eif-3.C (Eukaryotic translation initiation factor 3 subunit C), Caenorhabditis elegans [O02328]

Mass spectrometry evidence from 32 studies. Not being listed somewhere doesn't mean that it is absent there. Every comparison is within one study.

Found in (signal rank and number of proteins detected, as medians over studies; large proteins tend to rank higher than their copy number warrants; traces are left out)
- gonad — #210 of 2500 (1 study)
- larva — #250 of 3300 (1 study)
- young adult — #260 of 3000 (4 studies, 210 to 380)
- whole animal — #310 of 4300 (5 studies, 290 to 420)
- L4 larva — #340 of 3800 (2 studies, 330 to 350)
- embryo — #270 of 1900 (1 study)
- dauer larva — #370 of 3100 (1 study)
- germline — #180 of 720 (1 study)
- whole body — #550 of 5100 (7 studies, 260 to 1400)
- whole organism — #480 of 3800 (7 studies, 280 to 990)
- intestine — #430 of 2100 (1 study)
- gravid adult — #570 of 3400 (1 study)
- adult worm — #590 of 2100 (1 study)
- whole worm — #680 of 1400 (1 study)

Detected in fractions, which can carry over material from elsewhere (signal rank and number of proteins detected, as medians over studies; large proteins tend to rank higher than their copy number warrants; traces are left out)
- L4 larva, mitochondria — #190 of 5900 (1 study)
- whole animal, insoluble fraction — #240 of 3900 (1 study)
- whole-animal lysate, insoluble fraction — #280 of 2700 (1 study)
- whole animal, polysomes — #450 of 2900 (1 study)
- whole-animal lysate, soluble fraction — #870 of 4000 (1 study)

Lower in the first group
- added Sip1 vs no added chaperone [soluble fraction of lysate from non-synchronized hsp-17 deletion Caenorhabditis elegans heated at 37 °C]: 1.6x (n=4)
- added Sip1 vs no added chaperone [insoluble fraction of lysate from non-synchronized hsp-17 deletion Caenorhabditis elegans heated at 37 °C]: 1.6x (n=4)
- daf-2(e1370) vs wild type, both at day 15 of adulthood [whole adult C. elegans worms]: 1.8x (n=4)
- 200 µg/mL silica nanoparticles vs water mock control [whole 4-day-old adult Caenorhabditis elegans EG1285 unc-47p::GFP GABAergic reporter worms]: 1.7x (n=6)

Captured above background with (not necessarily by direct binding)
- UV-crosslinked vs non-crosslinked oligo(dT) capture, wild type [oligo(dT) pull-downs from young adult wild-type Caenorhabditis elegans worms]: 7x (n=2)
- UV-crosslinked vs non-crosslinked oligo(dT) capture, vhl-1(ok161) mutant [oligo(dT) pull-downs from young adult vhl-1(ok161) mutant Caenorhabditis elegans worms]: 8.9x (n=2)

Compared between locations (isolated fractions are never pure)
- gonad vs intestine, single-worm tissue [Caenorhabditis elegans]: 1.8x higher (n=6)
- gonad vs intestine, tissue pooled from five worms [Caenorhabditis elegans]: 1.5x higher (n=4)
- gonad vs intestine [Caenorhabditis elegans]: 3.5x higher (n=3)